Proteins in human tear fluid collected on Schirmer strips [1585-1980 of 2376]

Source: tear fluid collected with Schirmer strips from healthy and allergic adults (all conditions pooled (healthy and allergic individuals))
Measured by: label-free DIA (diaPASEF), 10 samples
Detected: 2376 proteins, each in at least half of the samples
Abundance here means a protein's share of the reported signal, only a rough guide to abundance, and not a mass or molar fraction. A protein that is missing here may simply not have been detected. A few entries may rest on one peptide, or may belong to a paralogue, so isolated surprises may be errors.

Rank,Gene,Accession,Protein,Share (ppm),Found in
1585,HP1BP3,Q5SSJ5,Heterochromatin protein 1-binding protein 3,26,8/10
1586,RAB8A,P61006,Ras-related protein Rab-8A,26,9/10
1587,GPRC5B,Q9NZH0,G-protein coupled receptor family C group 5 member B,26,10/10
1588,IGLV3-25,P01717,Immunoglobulin lambda variable 3-25,26,8/10
1589,GALC,P54803,Galactocerebrosidase,26,10/10
1590,ATF6B,Q99941,Cyclic AMP-dependent transcription factor ATF-6 beta,26,7/10
1591,IARS1,P41252,"Isoleucine--tRNA ligase, cytoplasmic",26,9/10
1592,TUFM,P49411,"Elongation factor Tu, mitochondrial",26,9/10
1593,UGDH,O60701,UDP-glucose 6-dehydrogenase,26,9/10
1594,TXNDC12,O95881,Thioredoxin domain-containing protein 12,26,9/10
1595,COPS8,Q99627,COP9 signalosome complex subunit 8,26,6/10
1596,LYN,P07948,Tyrosine-protein kinase Lyn,26,10/10
1597,SEC24C,P53992,Protein transport protein Sec24C,26,9/10
1598,COPS2,P61201,COP9 signalosome complex subunit 2,26,10/10
1599,SNF8,Q96H20,Vacuolar-sorting protein SNF8,26,10/10
1600,SEPTIN11,Q9NVA2,Septin-11,26,9/10
1601,GALNT16,Q8N428,Polypeptide N-acetylgalactosaminyltransferase 16,26,9/10
1602,GNAI1,P63096,Guanine nucleotide-binding protein G(i) subunit alpha-1,26,10/10
1603,CMPK2,Q5EBM0,"UMP-CMP kinase 2, mitochondrial",25,7/10
1604,CAPN5,O15484,Calpain-5,25,10/10
1605,F3,P13726,Tissue factor,25,10/10
1606,SPRR1B,P22528,Cornifin-B,25,8/10
1607,SERBP1,Q8NC51,SERPINE1 mRNA-binding protein 1,25,9/10
1608,AGRN,O00468,Agrin,25,10/10
1609,DDR1,Q08345,Epithelial discoidin domain-containing receptor 1,25,8/10
1610,LACTB2,Q53H82,Endoribonuclease LACTB2,25,10/10
1611,GGPS1,O95749,Geranylgeranyl pyrophosphate synthase,25,9/10
1612,GCA,P28676,Grancalcin,25,10/10
1613,SEC22B,O75396,Vesicle-trafficking protein SEC22b,25,8/10
1614,EHD1,Q9H4M9,EH domain-containing protein 1,25,10/10
1615,MTMR1,Q13613,Phosphatidylinositol-3-phosphate phosphatase MTMR1,25,6/10
1616,NUDT3,O95989,Diphosphoinositol polyphosphate phosphohydrolase 1,25,5/10
1617,FUT3,P21217,3-galactosyl-N-acetylglucosaminide 4-alpha-L-fucosyltransferase FUT3,25,9/10
1618,XPO1,O14980,Exportin-1,25,10/10
1619,CMBL,Q96DG6,Carboxymethylenebutenolidase homolog,25,8/10
1620,LGALS8,O00214,Galectin-8,25,9/10
1621,GNPDA2,Q8TDQ7,Glucosamine-6-phosphate deaminase 2,25,10/10
1622,VDAC1,P21796,Non-selective voltage-gated ion channel VDAC1,25,8/10
1623,XYLT2,Q9H1B5,Xylosyltransferase 2,24,9/10
1624,TMEM132A,Q24JP5,Transmembrane protein 132A,24,10/10
1625,ITIH3,Q06033,Inter-alpha-trypsin inhibitor heavy chain H3,24,6/10
1626,UPK1B,O75841,Uroplakin-1b,24,7/10
1627,PRKAG1,P54619,5'-AMP-activated protein kinase subunit gamma-1,24,10/10
1628,C1S,P09871,Complement C1s subcomponent,24,8/10
1629,GNG12,Q9UBI6,Guanine nucleotide-binding protein G(I)/G(S)/G(O) subunit gamma-12,24,10/10
1630,PRKAA1,Q13131,5'-AMP-activated protein kinase catalytic subunit alpha-1,24,10/10
1631,RARRES2,Q99969,Retinoic acid receptor responder protein 2,24,9/10
1632,TPK1,Q9H3S4,Thiamine pyrophosphokinase 1,24,8/10
1633,GPS1,Q13098,COP9 signalosome complex subunit 1,24,10/10
1634,SMPDL3A,Q92484,Cyclic GMP-AMP phosphodiesterase SMPDL3A,24,10/10
1635,RPL29,P47914,Large ribosomal subunit protein eL29,24,10/10
1636,ELN,P15502,Elastin,24,8/10
1637,NMT1,P30419,Glycylpeptide N-tetradecanoyltransferase 1,24,7/10
1638,EIF3F,O00303,Eukaryotic translation initiation factor 3 subunit F,24,9/10
1639,SUCLG2,Q96I99,"Succinate--CoA ligase [GDP-forming] subunit beta, mitochondrial",24,7/10
1640,LYPLAL1,Q5VWZ2,Lysophospholipase-like protein 1,24,9/10
1641,TRADD,Q15628,Tumor necrosis factor receptor type 1-associated DEATH domain protein,24,10/10
1642,DSC1,Q08554,Desmocollin-1,24,9/10
1643,THOP1,P52888,Thimet oligopeptidase,24,10/10
1644,TUBB6,Q9BUF5,Tubulin beta-6 chain,24,8/10
1645,PRKDC,P78527,DNA-dependent protein kinase catalytic subunit,24,7/10
1646,AHSA1,O95433,Activator of 90 kDa heat shock protein ATPase homolog 1,24,7/10
1647,IL1RAP,Q9NPH3,Interleukin-1 receptor accessory protein,24,10/10
1648,TTC38,Q5R3I4,Tetratricopeptide repeat protein 38,24,8/10
1649,STXBP2,Q15833,Syntaxin-binding protein 2,24,9/10
1650,NUDCD1,Q96RS6,NudC domain-containing protein 1,24,7/10
1651,PYCR3,Q53H96,Pyrroline-5-carboxylate reductase 3,23,10/10
1652,SAMHD1,Q9Y3Z3,Deoxynucleoside triphosphate triphosphohydrolase SAMHD1,23,9/10
1653,FNTB,P49356,Protein farnesyltransferase subunit beta,23,8/10
1654,PRNP,P04156,Major prion protein,23,9/10
1655,SRSF5,Q13243,Serine/arginine-rich splicing factor 5,23,5/10
1656,OVCA2,Q8WZ82,Esterase OVCA2,23,9/10
1657,LANCL2,Q9NS86,LanC-like protein 2,23,9/10
1658,GSDMD,P57764,Gasdermin-D,23,7/10
1659,NOL3,O60936,Nucleolar protein 3,23,8/10
1660,RPL8,P62917,Large ribosomal subunit protein uL2,23,8/10
1661,FLII,Q13045,Protein flightless-1 homolog,23,9/10
1662,CUL2,Q13617,Cullin-2,23,10/10
1663,MAP4,P27816,Microtubule-associated protein 4,23,7/10
1664,PLBD2,Q8NHP8,Putative phospholipase B-like 2,23,8/10
1665,LMO7,Q8WWI1,LIM domain only protein 7,23,9/10
1666,EEA1,Q15075,Early endosome antigen 1,23,8/10
1667,ETFA,P13804,"Electron transfer flavoprotein subunit alpha, mitochondrial",23,7/10
1668,YAP1,P46937,Transcriptional coactivator YAP1,23,10/10
1669,SERPINA5,P05154,Plasma serine protease inhibitor,23,8/10
1670,SFPQ,P23246,"Splicing factor, proline- and glutamine-rich",23,7/10
1671,HADHA,P40939,"Trifunctional enzyme subunit alpha, mitochondrial",23,8/10
1672,SEPTIN9,Q9UHD8,Septin-9,23,10/10
1673,CHKB,Q9Y259,Choline/ethanolamine kinase,23,10/10
1674,ATP6V1D,Q9Y5K8,V-type proton ATPase subunit D,23,8/10
1675,NEK9,Q8TD19,Serine/threonine-protein kinase Nek9,23,9/10
1676,TPPP,O94811,Tubulin polymerization-promoting protein,23,9/10
1677,EEF1E1,O43324,Eukaryotic translation elongation factor 1 epsilon-1,23,7/10
1678,USO1,O60763,General vesicular transport factor p115,23,10/10
1679,PRPSAP1,Q14558,Phosphoribosyl pyrophosphate synthase-associated protein 1,23,9/10
1680,PLXNB2,O15031,Plexin-B2,23,9/10
1681,FBLN2,P98095,Fibulin-2,23,9/10
1682,MYO5B,Q9ULV0,Unconventional myosin-Vb,23,9/10
1683,IFIT1,P09914,Antiviral innate immune response effector IFIT1,23,9/10
1684,PDXDC1,Q6P996,Pyridoxal-dependent decarboxylase domain-containing protein 1,23,9/10
1685,CHAD,O15335,Chondroadherin,23,10/10
1686,WDR77,Q9BQA1,Methylosome protein WDR77,23,7/10
1687,HLA-B,P01889,"HLA class I histocompatibility antigen, B alpha chain",23,6/10
1688,ST3GAL6,Q9Y274,"Type 2 lactosamine alpha-2,3-sialyltransferase",23,9/10
1689,UPF1,Q92900,Regulator of nonsense transcripts 1,23,9/10
1690,LIMA1,Q9UHB6,LIM domain and actin-binding protein 1,23,10/10
1691,PTK6,Q13882,Protein-tyrosine kinase 6,23,8/10
1692,BABAM2,Q9NXR7,BRISC and BRCA1-A complex member 2,23,10/10
1693,SNU13,P55769,NHP2-like protein 1,22,7/10
1694,SHBG,P04278,Sex hormone-binding globulin,22,6/10
1695,FSCN1,Q16658,Fascin,22,8/10
1696,COL14A1,Q05707,Collagen alpha-1(XIV) chain,22,10/10
1697,NAXD,Q8IW45,ATP-dependent (S)-NAD(P)H-hydrate dehydratase,22,10/10
1698,MANF,P55145,Mesencephalic astrocyte-derived neurotrophic factor,22,10/10
1699,MYO1D,O94832,Unconventional myosin-Id,22,10/10
1700,UBXN1,Q04323,UBX domain-containing protein 1,22,6/10
1701,CTPS2,Q9NRF8,CTP synthase 2,22,9/10
1702,STAMBP,O95630,STAM-binding protein,22,9/10
1703,ADRM1,Q16186,Proteasomal ubiquitin receptor ADRM1,22,10/10
1704,FBXL8,Q96CD0,F-box/LRR-repeat protein 8,22,10/10
1705,MMP9,P14780,Matrix metalloproteinase-9,22,8/10
1706,RPL32,P62910,Large ribosomal subunit protein eL32,22,8/10
1707,PLD3,Q8IV08,5'-3' exonuclease PLD3,22,7/10
1708,LIMS1,P48059,LIM and senescent cell antigen-like-containing domain protein 1,22,7/10
1709,RBMX,P38159,"RNA-binding motif protein, X chromosome",22,7/10
1710,ST14,Q9Y5Y6,Suppressor of tumorigenicity 14 protein,22,10/10
1711,REXO2,Q9Y3B8,"Oligoribonuclease, mitochondrial",22,8/10
1712,PRKCI,P41743,Protein kinase C iota type,22,10/10
1713,DUSP3,P51452,Dual specificity protein phosphatase 3,22,7/10
1714,RPS23,P62266,Small ribosomal subunit protein uS12,22,7/10
1715,MDP1,Q86V88,Magnesium-dependent phosphatase 1,22,8/10
1716,FPGT,O14772,Fucose-1-phosphate guanylyltransferase,22,9/10
1717,DNM2,P50570,Dynamin-2,22,10/10
1718,PAK1,Q13153,Serine/threonine-protein kinase PAK 1,22,8/10
1719,GYS1,P13807,"Glycogen [starch] synthase, muscle",22,8/10
1720,HDLBP,Q00341,Vigilin,22,10/10
1721,MNDA,P41218,Myeloid cell nuclear differentiation antigen,22,8/10
1722,CLIC3,O95833,Chloride intracellular channel protein 3,22,7/10
1723,PHYKPL,Q8IUZ5,5-phosphohydroxy-L-lysine phospho-lyase,22,7/10
1724,APOB,P04114,Apolipoprotein B-100,22,8/10
1725,RELA,Q04206,Transcription factor p65,22,9/10
1726,DDX19B,Q9UMR2,ATP-dependent RNA helicase DDX19B,22,9/10
1727,RTCA,O00442,RNA 3'-terminal phosphate cyclase,22,10/10
1728,STX7,O15400,Syntaxin-7,21,8/10
1729,PTP4A2,Q12974,Protein tyrosine phosphatase type IVA 2,21,9/10
1730,MVK,Q03426,Mevalonate kinase,21,9/10
1731,ECM1,Q16610,Extracellular matrix protein 1,21,10/10
1732,EIF2A,Q9BY44,Eukaryotic translation initiation factor 2A,21,9/10
1733,BRK1,Q8WUW1,Protein BRICK1,21,10/10
1734,CCS,O14618,Copper chaperone for superoxide dismutase,21,6/10
1735,CORO1C,Q9ULV4,Coronin-1C,21,8/10
1736,CSNK2A1,P68400,Casein kinase II subunit alpha,21,7/10
1737,PDCD5,O14737,Programmed cell death protein 5,21,7/10
1738,A2ML1,A8K2U0,Alpha-2-macroglobulin-like protein 1,21,7/10
1739,TATDN1,Q6P1N9,Deoxyribonuclease TATDN1,21,7/10
1740,IGFBP3,P17936,Insulin-like growth factor-binding protein 3,21,9/10
1741,MRI1,Q9BV20,Methylthioribose-1-phosphate isomerase,21,9/10
1742,PSMG3,Q9BT73,Proteasome assembly chaperone 3,21,10/10
1743,PEF1,Q9UBV8,Peflin,21,9/10
1744,AP1G2,O75843,AP-1 complex subunit gamma-like 2,21,9/10
1745,UBA3,Q8TBC4,NEDD8-activating enzyme E1 catalytic subunit,21,9/10
1746,SEZ6L2,Q6UXD5,Seizure 6-like protein 2,21,9/10
1747,PLA2R1,Q13018,Secretory phospholipase A2 receptor,21,6/10
1748,RAB27A,P51159,Ras-related protein Rab-27A,21,7/10
1749,PSMD8,P48556,26S proteasome non-ATPase regulatory subunit 8,21,9/10
1750,AARSD1,Q9BTE6,Alanyl-tRNA editing protein Aarsd1,21,8/10
1751,GSTM4,Q03013,Glutathione S-transferase Mu 4,21,5/10
1752,SKIC3,Q6PGP7,Superkiller complex protein 3,21,9/10
1753,CTNND1,O60716,Catenin delta-1,21,10/10
1754,AP2A2,O94973,AP-2 complex subunit alpha-2,21,9/10
1755,HNRNPR,O43390,Heterogeneous nuclear ribonucleoprotein R,21,7/10
1756,TNPO3,Q9Y5L0,Transportin-3,21,9/10
1757,FN3KRP,Q9HA64,Ketosamine-3-kinase,21,8/10
1758,SNX5,Q9Y5X3,Sorting nexin-5,21,8/10
1759,ERH,P84090,Enhancer of rudimentary homolog,21,7/10
1760,SQOR,Q9Y6N5,"Sulfide:quinone oxidoreductase, mitochondrial",20,7/10
1761,IDO1,P14902,"Indoleamine 2,3-dioxygenase 1",20,9/10
1762,IRGQ,Q8WZA9,Immunity-related GTPase family Q protein,20,9/10
1763,PURA,Q00577,Transcriptional activator protein Pur-alpha,20,8/10
1764,COPS6,Q7L5N1,COP9 signalosome complex subunit 6,20,9/10
1765,FCSK,Q8N0W3,L-fucose kinase,20,10/10
1766,PCMT1,P22061,Protein-L-isoaspartate(D-aspartate) O-methyltransferase,20,9/10
1767,TNPO1,Q92973,Transportin-1,20,8/10
1768,SOSTDC1,Q6X4U4,Sclerostin domain-containing protein 1,20,8/10
1769,MYOF,Q9NZM1,Myoferlin,20,8/10
1770,DAZAP1,Q96EP5,DAZ-associated protein 1,20,7/10
1771,HLA-DRA,P01903,"HLA class II histocompatibility antigen, DR alpha chain",20,8/10
1772,MOGS,Q13724,Mannosyl-oligosaccharide glucosidase,20,9/10
1773,SBDS,Q9Y3A5,Ribosome maturation protein SBDS,20,9/10
1774,USP15,Q9Y4E8,Ubiquitin carboxyl-terminal hydrolase 15,20,8/10
1775,KPNA6,O60684,Importin subunit alpha-7,20,10/10
1776,LAMP1,P11279,Lysosome-associated membrane glycoprotein 1,20,8/10
1777,NPEPL1,Q8NDH3,Probable aminopeptidase NPEPL1,20,10/10
1778,CD81,P60033,CD81 antigen,20,10/10
1779,UNC119B,A6NIH7,Protein unc-119 homolog B,20,8/10
1780,ILF3,Q12906,Interleukin enhancer-binding factor 3,20,8/10
1781,WASF2,Q9Y6W5,Actin-binding protein WASF2,20,7/10
1782,PRPS1,P60891,Ribose-phosphate pyrophosphokinase 1,20,10/10
1783,PPP1R2,P41236,Protein phosphatase inhibitor 2,20,10/10
1784,STK38,Q15208,Serine/threonine-protein kinase 38,20,10/10
1785,HINT2,Q9BX68,Adenosine 5'-monophosphoramidase HINT2,20,6/10
1786,PCNA,P12004,Proliferating cell nuclear antigen,20,7/10
1787,MMP10,P09238,Stromelysin-2,20,8/10
1788,PGM2L1,Q6PCE3,"Glucose 1,6-bisphosphate synthase",20,9/10
1789,PMVK,Q15126,Phosphomevalonate kinase,20,8/10
1790,HNRNPUL2,Q1KMD3,Heterogeneous nuclear ribonucleoprotein U-like protein 2,20,6/10
1791,ASPH,Q12797,Aspartyl/asparaginyl beta-hydroxylase,20,10/10
1792,CKB,P12277,Creatine kinase B-type,20,7/10
1793,USP47,Q96K76,Ubiquitin carboxyl-terminal hydrolase 47,20,10/10
1794,SSBP1,Q04837,"Single-stranded DNA-binding protein, mitochondrial",20,8/10
1795,ARFIP1,P53367,Arfaptin-1,20,7/10
1796,MAPK13,O15264,Mitogen-activated protein kinase 13,20,9/10
1797,LSM2,Q9Y333,U6 snRNA-associated Sm-like protein LSm2,20,7/10
1798,ARHGEF16,Q5VV41,Rho guanine nucleotide exchange factor 16,20,9/10
1799,YBX3,P16989,Y-box-binding protein 3,20,8/10
1800,CRISPLD1,Q9H336,Cysteine-rich secretory protein LCCL domain-containing 1,20,7/10
1801,PLEKHS1,Q5SXH7,Pleckstrin homology domain-containing family S member 1,20,7/10
1802,CPB2,Q96IY4,Carboxypeptidase B2,20,7/10
1803,CSE1L,P55060,Exportin-2,20,8/10
1804,HSD17B10,Q99714,3-hydroxyacyl-CoA dehydrogenase type-2,19,8/10
1805,ANXA9,O76027,Annexin A9,19,7/10
1806,DCTN4,Q9UJW0,Dynactin subunit 4,19,9/10
1807,RRM2B,Q7LG56,Ribonucleoside-diphosphate reductase subunit M2 B,19,10/10
1808,IGFBP5,P24593,Insulin-like growth factor-binding protein 5,19,9/10
1809,APLP2,Q06481,Amyloid beta precursor like protein 2,19,10/10
1810,TUBB2A,Q13885,Tubulin beta-2A chain,19,8/10
1811,PFKFB2,O60825,"6-phosphofructo-2-kinase/fructose-2,6-bisphosphatase 2",19,7/10
1812,IMPACT,Q9P2X3,Protein IMPACT,19,9/10
1813,JMJD7,P0C870,Bifunctional peptidase and (3S)-lysyl hydroxylase JMJD7,19,9/10
1814,NMI,Q13287,N-myc-interactor,19,8/10
1815,LYPD3,O95274,Ly6/PLAUR domain-containing protein 3,19,9/10
1816,CYB5R3,P00387,NADH-cytochrome b5 reductase 3,19,10/10
1817,S100A14,Q9HCY8,Protein S100-A14,19,10/10
1818,HNRNPF,P52597,Heterogeneous nuclear ribonucleoprotein F,19,7/10
1819,CDK5,Q00535,Cyclin-dependent kinase 5,19,10/10
1820,TIGAR,Q9NQ88,"Fructose-2,6-bisphosphatase TIGAR",19,7/10
1821,RPL24,P83731,Large ribosomal subunit protein eL24,19,7/10
1822,IFI16,Q16666,Gamma-interferon-inducible protein 16,19,7/10
1823,HGS,O14964,Hepatocyte growth factor-regulated tyrosine kinase substrate,19,8/10
1824,RPS10,P46783,Small ribosomal subunit protein eS10,19,8/10
1825,PRKACA,P17612,cAMP-dependent protein kinase catalytic subunit alpha,19,10/10
1826,DLST,P36957,"Dihydrolipoyllysine-residue succinyltransferase component of 2-oxoglutarate dehydrogenase complex, mitochondrial",19,5/10
1827,UMPS,P11172,Uridine 5'-monophosphate synthase,19,10/10
1828,PRELP,P51888,Prolargin,19,7/10
1829,RAP1GDS1,P52306,Rap1 GTPase-GDP dissociation stimulator 1,19,9/10
1830,ZYX,Q15942,Zyxin,19,8/10
1831,AACS,Q86V21,Acetoacetyl-CoA synthetase,19,8/10
1832,HYI,Q5T013,Putative hydroxypyruvate isomerase,19,6/10
1833,KPNA3,O00505,Importin subunit alpha-4,19,8/10
1834,PCBD2,Q9H0N5,Pterin-4-alpha-carbinolamine dehydratase 2,19,8/10
1835,ERI3,O43414,ERI1 exoribonuclease 3,19,8/10
1836,ENOSF1,Q7L5Y1,Mitochondrial enolase superfamily member 1,19,7/10
1837,CSNK2B,P67870,Casein kinase II subunit beta,18,7/10
1838,PCNP,Q8WW12,PEST proteolytic signal-containing nuclear protein,18,5/10
1839,RPL23,P62829,Large ribosomal subunit protein uL14,18,6/10
1840,TACC2,O95359,Transforming acidic coiled-coil-containing protein 2,18,9/10
1841,TNFAIP2,Q03169,Tumor necrosis factor alpha-induced protein 2,18,9/10
1842,WNK2,Q9Y3S1,Serine/threonine-protein kinase WNK2,18,9/10
1843,TNKS1BP1,Q9C0C2,182 kDa tankyrase-1-binding protein,18,8/10
1844,DDX6,P26196,Probable ATP-dependent RNA helicase DDX6,18,10/10
1845,PAAF1,Q9BRP4,Proteasomal ATPase-associated factor 1,18,8/10
1846,AK2,P54819,"Adenylate kinase 2, mitochondrial",18,7/10
1847,CRTAC1,Q9NQ79,Cartilage acidic protein 1,18,7/10
1848,DNAJB11,Q9UBS4,DnaJ homolog subfamily B member 11,18,9/10
1849,CNP,P09543,"2',3'-cyclic-nucleotide 3'-phosphodiesterase",18,8/10
1850,KIF13B,Q9NQT8,Kinesin-like protein KIF13B,18,10/10
1851,B4GALT4,O60513,"Beta-1,4-galactosyltransferase 4",18,8/10
1852,IGKV3D-7,A0A0C4DH55,Immunoglobulin kappa variable 3D-7,18,6/10
1853,CPN2,P22792,Carboxypeptidase N subunit 2,18,8/10
1854,PRXL2B,Q8TBF2,Prostamide/prostaglandin F synthase,18,10/10
1855,CDK6,Q00534,Cyclin-dependent kinase 6,18,9/10
1856,FARSB,Q9NSD9,Phenylalanine--tRNA ligase beta subunit,18,9/10
1857,USP8,P40818,Ubiquitin carboxyl-terminal hydrolase 8,18,6/10
1858,EIF2S2,P20042,Eukaryotic translation initiation factor 2 subunit 2,18,8/10
1859,RNASE1,P07998,Ribonuclease pancreatic,18,9/10
1860,IAH1,Q2TAA2,Isoamyl acetate-hydrolyzing esterase 1 homolog,18,10/10
1861,ACTR1B,P42025,Beta-centractin,17,7/10
1862,MT1X,P80297,Metallothionein-1X,17,8/10
1863,PFKM,P08237,"ATP-dependent 6-phosphofructokinase, muscle type",17,7/10
1864,PPME1,Q9Y570,Protein phosphatase methylesterase 1,17,9/10
1865,COPS7A,Q9UBW8,COP9 signalosome complex subunit 7a,17,8/10
1866,A0A0B4J2D5,A0A0B4J2D5,,17,7/10
1867,CES1,P23141,Liver carboxylesterase 1,17,7/10
1868,TAF15,Q92804,TATA-binding protein-associated factor 2N,17,6/10
1869,ROCK2,O75116,Rho-associated protein kinase 2,17,9/10
1870,MYO1C,O00159,Unconventional myosin-Ic,17,9/10
1871,STK3,Q13188,Serine/threonine-protein kinase 3,17,9/10
1872,HDHD2,Q9H0R4,Haloacid dehalogenase-like hydrolase domain-containing protein 2,17,9/10
1873,TMED3,Q9Y3Q3,Transmembrane emp24 domain-containing protein 3,17,8/10
1874,EWSR1,Q01844,RNA-binding protein EWS,17,7/10
1875,FBXO22,Q8NEZ5,F-box only protein 22,17,7/10
1876,AIDA,Q96BJ3,"Axin interactor, dorsalization-associated protein",17,5/10
1877,CASP6,P55212,Caspase-6,17,8/10
1878,DHRS11,Q6UWP2,Dehydrogenase/reductase SDR family member 11,17,7/10
1879,AGFG1,P52594,Arf-GAP domain and FG repeat-containing protein 1,17,9/10
1880,G3BP1,Q13283,Ras GTPase-activating protein-binding protein 1,17,7/10
1881,GP2,P55259,Pancreatic secretory granule membrane major glycoprotein GP2,17,8/10
1882,GORASP2,Q9H8Y8,Golgi reassembly-stacking protein 2,17,9/10
1883,PDE12,Q6L8Q7,"2',5'-phosphodiesterase 12",17,7/10
1884,SCPEP1,Q9HB40,Retinoid-inducible serine carboxypeptidase,17,8/10
1885,SPOCK1,Q08629,Testican-1,17,7/10
1886,PPP1CC,P36873,Serine/threonine-protein phosphatase PP1-gamma catalytic subunit,17,6/10
1887,CIAPIN1,Q6FI81,Anamorsin,17,8/10
1888,FAM107B,Q9H098,Protein FAM107B,17,9/10
1889,VARS1,P26640,Valine--tRNA ligase,17,8/10
1890,FHL2,Q14192,Four and a half LIM domains protein 2,17,8/10
1891,RPL11,P62913,Large ribosomal subunit protein uL5,17,9/10
1892,CAPRIN1,Q14444,Caprin-1,17,6/10
1893,B3GNT2,Q9NY97,"N-acetyllactosaminide beta-1,3-N-acetylglucosaminyltransferase 2",17,10/10
1894,RIPK1,Q13546,Receptor-interacting serine/threonine-protein kinase 1,17,10/10
1895,HYDIN,Q4G0P3,Hydrocephalus-inducing protein homolog,17,5/10
1896,GNE,Q9Y223,Bifunctional UDP-N-acetylglucosamine 2-epimerase/N-acetylmannosamine kinase,17,7/10
1897,SNRPGP15,A8MWD9,Putative small nuclear ribonucleoprotein G-like protein 15,17,7/10
1898,MOCS3,O95396,Adenylyltransferase and sulfurtransferase MOCS3,17,8/10
1899,DLD,P09622,"Dihydrolipoyl dehydrogenase, mitochondrial",16,7/10
1900,UCHL5,Q9Y5K5,Ubiquitin carboxyl-terminal hydrolase isozyme L5,16,9/10
1901,CC2D1A,Q6P1N0,Coiled-coil and C2 domain-containing protein 1A,16,9/10
1902,H2BC20P,Q6DN03,Putative histone H2B type 2-C,16,5/10
1903,CLSTN1,O94985,Calsyntenin-1,16,7/10
1904,EHD4,Q9H223,EH domain-containing protein 4,16,8/10
1905,GOLIM4,O00461,Golgi integral membrane protein 4,16,7/10
1906,PTMA,P06454,Prothymosin alpha,16,6/10
1907,BAG3,O95817,BAG family molecular chaperone regulator 3,16,7/10
1908,PRKAR2A,P13861,cAMP-dependent protein kinase type II-alpha regulatory subunit,16,10/10
1909,USP9X,Q93008,Ubiquitin carboxyl-terminal hydrolase 9X,16,10/10
1910,ITFG1,Q8TB96,T-cell immunomodulatory protein,16,7/10
1911,DCPS,Q96C86,m7GpppX diphosphatase,16,6/10
1912,GNPNAT1,Q96EK6,Glucosamine 6-phosphate N-acetyltransferase,16,9/10
1913,LIN7C,Q9NUP9,Protein lin-7 homolog C,16,7/10
1914,EPHB4,P54760,Ephrin type-B receptor 4,16,10/10
1915,TRIM21,P19474,E3 ubiquitin-protein ligase TRIM21,16,8/10
1916,EIF2B1,Q14232,Translation initiation factor eIF2B subunit alpha,16,7/10
1917,ABRAXAS2,Q15018,BRISC complex subunit Abraxas 2,16,8/10
1918,SERPINB9,P50453,Serpin B9,16,7/10
1919,ACP2,P11117,Lysosomal acid phosphatase,16,7/10
1920,YKT6,O15498,Synaptobrevin homolog YKT6,16,8/10
1921,PARP4,Q9UKK3,Protein mono-ADP-ribosyltransferase PARP4,15,9/10
1922,ANKFY1,Q9P2R3,Rabankyrin-5,15,9/10
1923,SPTBN1,Q01082,"Spectrin beta chain, non-erythrocytic 1",15,7/10
1924,U2AF2,P26368,Splicing factor U2AF 65 kDa subunit,15,9/10
1925,STXBP5,Q5T5C0,Syntaxin-binding protein 5,15,9/10
1926,CUL5,Q93034,Cullin-5,15,10/10
1927,REL,Q04864,Proto-oncogene c-Rel,15,7/10
1928,CNN3,Q15417,Calponin-3,15,6/10
1929,DCTN3,O75935,Dynactin subunit 3,15,7/10
1930,AAGAB,Q6PD74,Alpha- and gamma-adaptin-binding protein p34,15,8/10
1931,DDX17,Q92841,Probable ATP-dependent RNA helicase DDX17,15,8/10
1932,TPD52L1,Q16890,Tumor protein D53,15,9/10
1933,BAG6,P46379,Large proline-rich protein BAG6,15,9/10
1934,RPS3A,P61247,Small ribosomal subunit protein eS1,15,5/10
1935,BRCC3,P46736,Lys-63-specific deubiquitinase BRCC36,15,7/10
1936,KLK11,Q9UBX7,Kallikrein-11,15,7/10
1937,HCLS1,P14317,Hematopoietic lineage cell-specific protein,15,7/10
1938,WDR44,Q5JSH3,WD repeat-containing protein 44,15,8/10
1939,SMOC1,Q9H4F8,SPARC-related modular calcium-binding protein 1,15,10/10
1940,POFUT1,Q9H488,GDP-fucose protein O-fucosyltransferase 1,15,7/10
1941,HMGCL,P35914,"Hydroxymethylglutaryl-CoA lyase, mitochondrial",15,7/10
1942,NOMO3,P69849,BOS complex subunit NOMO3,15,9/10
1943,CXCL1,P09341,Growth-regulated alpha protein,15,9/10
1944,GAPVD1,Q14C86,GTPase-activating protein and VPS9 domain-containing protein 1,15,9/10
1945,EIF1AY,O14602,"Eukaryotic translation initiation factor 1A, Y-chromosomal",15,5/10
1946,RPS24,P62847,Small ribosomal subunit protein eS24,15,5/10
1947,STAT2,P52630,Signal transducer and activator of transcription 2,15,10/10
1948,MEMO1,Q9Y316,Protein MEMO1,15,9/10
1949,GMFG,O60234,Glia maturation factor gamma,15,5/10
1950,S100A2,P29034,Protein S100-A2,15,8/10
1951,AAMP,Q13685,Angio-associated migratory cell protein,15,9/10
1952,SMAP1,Q8IYB5,Stromal membrane-associated protein 1,15,7/10
1953,SEPTIN8,Q92599,Septin-8,15,9/10
1954,PRUNE1,Q86TP1,Exopolyphosphatase PRUNE1,15,9/10
1955,SNX12,Q9UMY4,Sorting nexin-12,15,7/10
1956,FTL,P02792,Ferritin light chain,15,5/10
1957,PDHA1,P08559,"Pyruvate dehydrogenase E1 component subunit alpha, somatic form, mitochondrial",15,6/10
1958,PTPRJ,Q12913,Receptor-type tyrosine-protein phosphatase eta,15,6/10
1959,UBFD1,O14562,Ubiquitin domain-containing protein UBFD1,14,7/10
1960,PADI1,Q9ULC6,Protein-arginine deiminase type-1,14,6/10
1961,PIN1,Q13526,Peptidyl-prolyl cis-trans isomerase NIMA-interacting 1,14,7/10
1962,HNRNPH3,P31942,Heterogeneous nuclear ribonucleoprotein H3,14,7/10
1963,NIPSNAP1,Q9BPW8,Protein NipSnap homolog 1,14,6/10
1964,PANK4,Q9NVE7,4'-phosphopantetheine phosphatase,14,6/10
1965,KLHL14,Q9P2G3,Kelch-like protein 14,14,9/10
1966,GSTM2,P28161,Glutathione S-transferase Mu 2,14,6/10
1967,MAPK14,Q16539,Mitogen-activated protein kinase 14,14,8/10
1968,CASP4,P49662,Caspase-4,14,8/10
1969,VPS13C,Q709C8,Intermembrane lipid transfer protein VPS13C,14,9/10
1970,SPR,P35270,Sepiapterin reductase,14,8/10
1971,PYM1,Q9BRP8,Partner of Y14 and mago,14,7/10
1972,AP3B1,O00203,AP-3 complex subunit beta-1,14,10/10
1973,SDC4,P31431,Syndecan-4,14,8/10
1974,NECTIN2,Q92692,Nectin-2,14,9/10
1975,TXNDC16,Q9P2K2,Thioredoxin domain-containing protein 16,14,7/10
1976,DTD1,Q8TEA8,D-aminoacyl-tRNA deacylase 1,14,7/10
1977,ARL2,P36404,ADP-ribosylation factor-like protein 2,14,8/10
1978,PDE6D,O43924,"Retinal rod rhodopsin-sensitive cGMP 3',5'-cyclic phosphodiesterase subunit delta",14,8/10
1979,ANGPT1,Q15389,Angiopoietin-1,14,6/10
1980,UBA5,Q9GZZ9,Ubiquitin-like modifier-activating enzyme 5,14,9/10